Protein abundance in Mycolicibacterium smegmatis mc2155 grown with ample zinc (1 to 301 of 1207)

Wild-type Mycolicibacterium smegmatis mc2155 was grown in chemically defined Sauton's medium supplemented with 6 µM zinc sulfate. Total cellular protein was recovered from TRIzol extracts and measured by label-free shotgun proteomics using spectral counts. This culture is the zinc-replete reference for a study of how mycobacteria adapt to zinc limitation.

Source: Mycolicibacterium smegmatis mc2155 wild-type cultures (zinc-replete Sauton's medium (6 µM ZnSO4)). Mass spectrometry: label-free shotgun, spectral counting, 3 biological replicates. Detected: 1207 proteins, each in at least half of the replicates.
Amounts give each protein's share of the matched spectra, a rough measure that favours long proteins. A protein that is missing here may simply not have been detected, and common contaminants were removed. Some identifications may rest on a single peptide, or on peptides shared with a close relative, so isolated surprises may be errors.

Rank	Id	Description	Abundance (%)
1	mIHF	Integration host factor	4.5
2	MSMEG_0024	Peptidyl-prolyl cis-trans isomerase	2.6
3	hup	DNA-binding protein HupB	2.4
4	rpsI	Small ribosomal subunit protein uS9	1.8
5	MSMEG_2695	35 kDa protein	1.6
6	MSMEG_3932	14 kDa antigen	1.3
7	MSMEG_4692	Uncharacterized protein MSMEG_4692/MSMEI_4575	1
8	rpsG	Small ribosomal subunit protein uS7	1
9	rpsD	Small ribosomal subunit protein uS4	1
10	groES	Co-chaperonin GroES	0.99
11	rplA	Large ribosomal subunit protein uL1	0.94
12	MSMEG_3811	Universal stress protein family protein, putative	0.92
13	ndk	Nucleoside diphosphate kinase	0.91
14	MSMEG_6431	Nucleoid-associated protein EspR	0.86
15	MSMEG_2261	DUF1641 domain-containing protein	0.83
16	wag31	Cell wall synthesis protein Wag31	0.82
17	MSMEG_6398	Antigen 85-A	0.77
18	rpsQ	Small ribosomal subunit protein uS17	0.75
19	MSMEG_6189	CRP-like cAMP-activated global transcriptional regulator	0.74
20	MSMEG_2079	Alcohol dehydrogenase	0.69
21	rplM	Large ribosomal subunit protein uL13	0.66
22	gapA	Glyceraldehyde-3-phosphate dehydrogenase	0.65
23	rpsF	Small ribosomal subunit protein bS6	0.64
24	frr	Ribosome-recycling factor	0.6
25	MSMEG_1474		0.6
26	rpsP	Small ribosomal subunit protein bS16	0.56
27	MSMEG_6282	KanY protein	0.56
28	rpsS	Small ribosomal subunit protein uS19	0.55
29	MSMEG_1950	CsbD family protein	0.54
30	bpa	Bacterial proteasome activator	0.53
31	rplB	Large ribosomal subunit protein uL2	0.51
32	tuf	Elongation factor Tu	0.5
33	tsf	Elongation factor Ts	0.49
34	rplE	Large ribosomal subunit protein uL5	0.49
35	MSMEG_4476	Uncharacterized protein	0.48
36	rpsH	Small ribosomal subunit protein uS8	0.46
37	MSMEG_5412	Immunogenic protein MPT63	0.46
38	MSMEG_4921		0.45
39	rplS	Large ribosomal subunit protein bL19	0.44
40	MSMEG_4313	Glyoxalase/bleomycin resistance protein/dioxygenase	0.42
41	rplN	Large ribosomal subunit protein uL14	0.4
42	rplF	Large ribosomal subunit protein uL6	0.38
43	MSMEG_5790	Uncharacterized protein MSMEG_5790/MSMEI_5637	0.37
44	MSMEG_5837	Glutathione peroxidase	0.37
45	adk	Adenylate kinase	0.36
46	MSMEG_0814	Membrane protein	0.36
47	rplC	Large ribosomal subunit protein uL3	0.34
48	rplX	Large ribosomal subunit protein uL24	0.34
49	rpsE	Small ribosomal subunit protein uS5	0.33
50	rpmF	Large ribosomal subunit protein bL32	0.32
51	MSMEG_0243	Haemophore haem-binding domain-containing protein	0.32
52	MSMEG_3618	Alanine and proline-rich secreted protein Apa	0.31
53	MSMEG_6822	Beta-lactamase	0.31
54	rplD	Large ribosomal subunit protein uL4	0.31
55	MSMEG_4631	DUF937 domain-containing protein	0.31
56	rpsT	Small ribosomal subunit protein bS20	0.31
57	MSMEG_0194	Serine esterase, cutinase family protein	0.3
58	MSMEG_6076		0.3
59	MSMEG_1108	Hydrolase, alpha/beta fold family protein	0.29
60	rpmC	Large ribosomal subunit protein uL29	0.29
61	rplV	Large ribosomal subunit protein uL22	0.29
62	rpsJ	Small ribosomal subunit protein uS10	0.29
63	MSMEG_3255	DoxX subfamily protein, putative	0.29
64	infA	Translation initiation factor IF-1	0.29
65	MSMEG_3507	Fructose-bisphosphate aldolase class 1	0.29
66	MSMEG_4199	Phospholipid-binding protein, PBP family	0.29
67	rpmA	Large ribosomal subunit protein bL27	0.28
68	rbpA	RNA polymerase-binding protein RbpA	0.28
69	MSMEG_6934		0.28
70	rplQ	Large ribosomal subunit protein bL17	0.28
71	MSMEG_2351		0.28
72	sigH	ECF RNA polymerase sigma factor SigH	0.28
73	MSMEG_1513	Luciferase-like domain-containing protein	0.27
74	MSMEG_5771	Uncharacterized protein	0.27
75	MSMEG_4306	Uncharacterized protein	0.27
76	MSMEG_3004	Deazaflavin-dependent nitroreductase family protein	0.27
77	MSMEG_2974	Peptidyl-prolyl cis-trans isomerase	0.27
78	mspB	Porin MspB	0.27
79	dnaK	Chaperone protein DnaK	0.27
80	MSMEG_5081	DUF3117 domain-containing protein	0.26
81	groEL2	Chaperonin GroEL 2	0.26
82	greA	Transcription elongation factor GreA	0.26
83	rimP	Ribosome maturation factor RimP	0.25
84	rpsM	Small ribosomal subunit protein uS13	0.24
85	rpsO	Small ribosomal subunit protein uS15	0.24
86	rplU	Large ribosomal subunit protein bL21	0.24
87	MSMEG_5770	Uncharacterized protein	0.23
88	MSMEG_0710		0.23
89	MSMEG_5030	Deazaflavin-dependent nitroreductase family protein	0.23
90	MSMEG_5524		0.23
91	MSMEG_2352		0.22
92	MSMEG_0935		0.22
93	MSMEG_4242	Transcriptional regulatory protein	0.22
94	garA	Glycogen accumulation regulator GarA	0.22
95	MSMEG_1060	Lsr2 protein	0.22
96	cwsA	Cell wall synthesis protein CwsA	0.21
97	MSMEG_4533	Sulfate-binding protein	0.21
98	MSMEG_2766	DUF3710 domain-containing protein	0.21
99	MSMEG_5156	Base excision DNA repair protein, HhH-GPD family protein	0.21
100	rplJ	Large ribosomal subunit protein uL10	0.21
101	MSMEG_4753	thioredoxin-dependent peroxiredoxin	0.21
102	MSMEG_2111	Secreted chorismate mutase	0.21
103	MSMEG_5136	Helix-turn-helix motif	0.21
104	rplI	Large ribosomal subunit protein bL9	0.21
105	MSMEG_4281		0.21
106	metK	S-adenosylmethionine synthase	0.2
107	MSMEG_3766	Uncharacterized protein	0.2
108	MSMEG_1528	Cutinase	0.2
109	MSMEG_5244	Two component transcriptional regulatory protein devr	0.2
110	MSMEG_4327	3-oxoacyl-[acyl-carrier-protein] synthase 1	0.2
111	MSMEG_1365		0.2
112	MSMEG_6518	Uncharacterized protein MSMEG_6518/MSMEI_6344	0.2
113	MSMEG_0416	Uncharacterized protein	0.2
114	MSMEG_2408	Aldo-keto reductase MSMEG_2408/MSMEI_2347	0.2
115	MSMEG_0711		0.19
116	MSMEG_4906	ThiS family protein	0.19
117	dut	Deoxyuridine 5'-triphosphate nucleotidohydrolase	0.19
118	MSMEG_3662	Mannose-binding lectin	0.19
119	MSMEG_0919	HBHA-like protein	0.19
120	MSMEG_5196	Fasciclin domain protein	0.19
121	MSMEG_1951	Conserved domain protein	0.19
122	fmt	Methionyl-tRNA formyltransferase	0.19
123	MSMEG_5246	NAD(P)H nitroreductase acg	0.19
124	MSMEG_1634	Probable forkhead-associated protein	0.19
125	rpmD	Large ribosomal subunit protein uL30	0.19
126	MSMEG_0383		0.18
127	MSMEG_6434	Uncharacterized protein	0.18
128	MSMEG_5486	Peptidase S1 and S6, chymotrypsin/Hap	0.18
129	MSMEG_1191	DUF5652 domain-containing protein	0.18
130	MSMEG_0394	Uncharacterized protein	0.18
131	MSMEG_6630	Uncharacterized protein MSMEG_6630	0.18
132	rpsK	Small ribosomal subunit protein uS11	0.18
133	rpsC	Small ribosomal subunit protein uS3	0.18
134	MSMEG_1077	Cell entry (Mce) related family protein	0.18
135	MSMEG_0859	Transcriptional regulator, TetR family protein	0.17
136	MSMEG_3739		0.17
137	fgd	F420-dependent glucose-6-phosphate dehydrogenase	0.17
138	MSMEG_1878		0.17
139	MSMEG_2784		0.16
140	MSMEG_2010	Stress responsive A/B Barrel Domain superfamily protein	0.16
141	MSMEG_6913	Transcriptional regulatory protein	0.16
142	MSMEG_3099		0.16
143	MSMEG_6086	Antibiotic biosynthesis monooxygenase domain protein	0.15
144	MSMEG_4684	Ribose-5-phosphate isomerase B	0.15
145	MSMEG_5342	DUF8129 domain-containing protein	0.15
146	MSMEG_1694		0.15
147	mtrA	DNA-binding response regulator MtrA	0.15
148	pgk	Phosphoglycerate kinase	0.15
149	fbpB	Diacylglycerol acyltransferase/mycolyltransferase Ag85B	0.15
150	MSMEG_2941	NAD dependent epimerase/dehydratase family protein	0.15
151	MSMEG_0035	FHA domain protein	0.15
152	MSMEG_5878	Cutinase	0.14
153	rplW	Large ribosomal subunit protein uL23	0.14
154	MSMEG_6292	Transcription elongation factor GreA	0.14
155	MSMEG_0361	beta-N-acetylhexosaminidase	0.14
156	MSMEG_3733	Glutathione peroxidase	0.14
157	MSMEG_1341	MaoC family protein	0.14
158	MSMEG_1546	Coenzyme B12-dependent glycerol dehydrogenase small subunit	0.14
159	MSMEG_5154	DUF1059 domain-containing protein	0.14
160	MSMEG_2171	L-carnitine dehydratase/bile acid-inducible protein F	0.14
161	MSMEG_6746	Oxidoreductase, aldo/keto reductase family protein	0.14
162	MSMEG_6092	Nucleoid-associated protein Lsr2	0.14
163	MSMEG_3147		0.14
164	MSMEG_1981	Deazaflavin-dependent nitroreductase family protein	0.14
165	MSMEG_5428		0.13
166	atpD	ATP synthase subunit beta	0.13
167	MSMEG_3204	Nitroreductase	0.13
168	MSMEG_2436		0.13
169	MSMEG_1548	Propanediol utilization: dehydratase, medium subunit	0.13
170	MSMEG_0537	DUF5313 domain-containing protein	0.13
171	MSMEG_5122	Ferredoxin	0.13
172	MSMEG_1392	Alcohol dehydrogenase, class IV	0.13
173	MSMEG_2426	Nitrogen regulatory protein P-II	0.13
174	rplP	Large ribosomal subunit protein uL16	0.13
175	MSMEG_3626		0.13
176	MSMEG_2616		0.13
177	MSMEG_1652	O-acetylhomoserine sulfhydrylase	0.13
178	MSMEG_4362	Universal stress protein family protein	0.13
179	MSMEG_1567	Alpha/beta hydrolase family protein	0.12
180	MSMEG_3059	Esterase	0.12
181	sucC	Succinate--CoA ligase [ADP-forming] subunit beta	0.12
182	MSMEG_3380	Pyridoxamine 5'-phosphate oxidase-related, FMN-binding	0.12
183	MSMEG_0371	MaoC like domain protein	0.12
184	MSMEG_6438	Histone-like protein Hns	0.12
185	MSMEG_2026	Short chain dehydrogenase	0.12
186	groEL1	Chaperonin GroEL 1	0.12
187	MSMEG_4920	Probable acetyl-CoA acetyltransferase	0.12
188	MSMEG_0835		0.12
189	MSMEG_1051	Immunogenic protein MPB64/MPT64	0.12
190	MSMEG_4283		0.12
191	mftD	Pre-mycofactocin synthase	0.12
192	MSMEG_1165	Nucleotide-binding protein MSMEG_1165	0.12
193	MSMEG_6411	Uncharacterized protein	0.11
194	MSMEG_4563	Puromycin N-acetyltransferase	0.11
195	MSMEG_0187	Acetyltransferase	0.11
196	rplK	Large ribosomal subunit protein uL11	0.11
197	MSMEG_3793		0.11
198	MSMEG_0794	SGNH hydrolase-type esterase domain-containing protein	0.11
199	MSMEG_1529	Cutinase	0.11
200	MSMEG_5183	3-Hydroxyacyl-CoA dehydrogenase	0.11
201	ssb	Single-stranded DNA-binding protein	0.11
202	MSMEG_5666	DUF2630 domain-containing protein	0.11
203	MSMEG_6906	Hydrolase	0.11
204	MSMEG_0639	Oligopeptide transport ATP-binding protein AppF	0.11
205	MSMEG_3674	PASTA domain-containing protein	0.11
206	rpsR2	Small ribosomal subunit protein bS18B	0.11
207	rpsZ	Small ribosomal subunit protein uS14B	0.11
208	MSMEG_5789	Putative thiosulfate sulfurtransferase	0.11
209	MSMEG_1807	Biotin-dependent acyl-coenzyme A carboxylase alpha3 subunit	0.11
210	MSMEG_0372	Oxidoreductase, short chain dehydrogenase/reductase family protein	0.11
211	MSMEG_5170	Pyridoxamine 5'-phosphate oxidase family protein	0.11
212	MSMEG_4693	Uncharacterized protein	0.11
213	carD	RNA polymerase-binding transcription factor CarD	0.11
214	rpmG1	Large ribosomal subunit protein bL33A	0.11
215	MSMEG_5225	Lipid droplet-associated protein	0.11
216	panC	Pantothenate synthetase	0.11
217	rbfA	Ribosome-binding factor A	0.11
218	MSMEG_0643	Extracellular solute-binding protein, family protein 5, putative	0.11
219	MSMEG_5438		0.11
220	MSMEG_4907	CysO-cysteine peptidase	0.1
221	MSMEG_1471		0.1
222	MSMEG_2658	Beta-lactamase	0.1
223	MSMEG_5639	Enoyl-CoA hydratase	0.1
224	MSMEG_5707	Cupin domain protein	0.1
225	MSMEG_2449		0.1
226	MSMEG_6289	Trypsin	0.1
227	MSMEG_5873	Uncharacterized protein	0.1
228	MSMEG_0268	Transcriptional regulator, GntR family protein	0.1
229	MSMEG_0754	DUF3151 domain-containing protein	0.1
230	MSMEG_4891	Alkyl hydroperoxide reductase C	0.099
231	pdxT	Pyridoxal 5'-phosphate synthase subunit PdxT	0.097
232	MSMEG_3884	DUF4333 domain-containing protein	0.097
233	MSMEG_5273	Beta-ketoadipyl CoA thiolase	0.097
234	MSMEG_2410	Serine-threonine protein kinase	0.097
235	MSMEG_4396	Isochorismatase hydrolase	0.096
236	MSMEG_4917	Tetratricopeptide repeat domain protein	0.096
237	MSMEG_3795	Recombinase RecA	0.095
238	trpC	Indole-3-glycerol phosphate synthase	0.095
239	MSMEG_2750	Iron-dependent repressor IdeR	0.095
240	MSMEG_2378		0.095
241	acpM	Meromycolate extension acyl carrier protein	0.095
242	MSMEG_6508	MarR-family protein transcriptional regulator	0.095
243	pdxS	Pyridoxal 5'-phosphate synthase subunit PdxS	0.094
244	MSMEG_2599	GntR-family protein transcriptional regulator	0.094
245	MSMEG_5696	'Cold-shock' DNA-binding domain protein	0.094
246	MSMEG_3419	Ferritin-like domain-containing protein	0.094
247	MSMEG_0220	Monoacylglycerol lipase	0.093
248	MSMEG_1661	D-alanyl-D-alanine carboxypeptidase	0.093
249	MSMEG_5068	Iron-sulfur cluster carrier protein	0.093
250	MSMEG_5245	Universal stress protein family protein	0.093
251	MSMEG_0903		0.092
252	MSMEG_4558	PemK-like protein	0.092
253	MSMEG_2064	Two-component system response regulator	0.091
254	MSMEG_5717	Pyridoxamine 5'-phosphate oxidase family protein	0.091
255	atpA	ATP synthase subunit alpha	0.091
256	MSMEG_2790	Exported alanine and valine rich protein	0.091
257	MSMEG_5871	HIT family protein	0.091
258	MSMEG_3945	Universal stress protein family protein	0.09
259	MSMEG_3863	Pyridoxamine 5'-phosphate oxidase family protein	0.088
260	MSMEG_6938	ParB-like partition proteins	0.088
261	MSMEG_3489	SGNH hydrolase-type esterase domain-containing protein	0.088
262	MSMEG_5070	Trypsin	0.088
263	MSMEG_3138		0.087
264	MSMEG_5520	Luciferase-like domain-containing protein	0.086
265	MSMEG_4742	Clavaldehyde dehydrogenase	0.085
266	MSMEG_0539	CRP-like cAMP-activated global transcriptional regulator	0.085
267	MSMEG_3880	F420H(2)-dependent biliverdin reductase	0.085
268	MSMEG_2450	Adenosylmethionine--8-amino-7-oxononanoate transaminase	0.084
269	rraA	Putative 4-hydroxy-4-methyl-2-oxoglutarate aldolase	0.083
270	MSMEG_3278	DUF385 domain-containing protein	0.083
271	MSMEG_3124		0.082
272	MSMEG_4645		0.082
273	MSMEG_0828	Immunogenic protein MPT63	0.082
274	MSMEG_2850	Mycobacterial family protein 11 protein	0.082
275	MSMEG_5355	Uncharacterized protein	0.081
276	MSMEG_0114	Extracellular solute-binding protein, family protein 3	0.081
277	MSMEG_2027	Nitroreductase	0.081
278	MSMEG_2400		0.08
279	MSMEG_5680	Glyoxalase family protein	0.08
280	rplT	Large ribosomal subunit protein bL20	0.08
281	MSMEG_2092	D-aminopeptidase	0.079
282	MSMEG_0215	YhhW family protein	0.079
283	MSMEG_0233	Lipoprotein Lpps	0.079
284	MSMEG_4976	Isochorismatase hydrolase	0.078
285	MSMEG_6305	Uncharacterized protein	0.078
286	MSMEG_1669		0.078
287	MSMEG_3493	Secreted protein	0.077
288	MSMEG_3580	Antigen 85-C	0.077
289	MSMEG_3080	Putative gluconeogenesis factor	0.077
290	MSMEG_0758	Peptidase M50	0.076
291	MSMEG_5484	Uncharacterized protein	0.076
292	MSMEG_4504		0.076
293	MSMEG_3244	Uncharacterized protein	0.076
294	MSMEG_6477		0.075
295	MSMEG_5504	Conserved secreted protein	0.075
296	eno	Enolase	0.074
297	MSMEG_2571	Cupin 2, conserved barrel	0.074
298	MSMEG_6280	Nucleoid-associated protein MSMEG_6280	0.074
299	MSMEG_6485	ATP binding protein	0.073
300	MSMEG_3619	Short chain dehydrogenase	0.073
301	MSMEG_2122	Dihydroxyacetone kinase, L subunit	0.073

The most abundant proteins are nucleoid-associated proteins (integration host factor, HupB, EspR), ribosomal proteins, chaperones and secreted antigens such as antigen 85-A and MPT63, which is typical of a growing mycobacterial cell. Spectral counting favours small, abundant proteins, so ranks are approximate.